## PXC3 (Leucine-rich repeat receptor-like tyrosine-protein kinase PXC3) in Arabidopsis thaliana

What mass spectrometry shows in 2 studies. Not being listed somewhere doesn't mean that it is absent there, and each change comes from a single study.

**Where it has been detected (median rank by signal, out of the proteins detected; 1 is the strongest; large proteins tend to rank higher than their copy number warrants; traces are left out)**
• whole plant	#7200 of 10000 (1 study)

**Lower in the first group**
• 24 h white light vs 0 h (etiolated) [whole seedlings of Arabidopsis thaliana Col-0 grown 3 days in the dark]: 2.7x (n=3)
• 96 h white light vs 0 h (etiolated) [whole seedlings of Arabidopsis thaliana Col-0 grown 3 days in the dark]: 2.2x (n=3)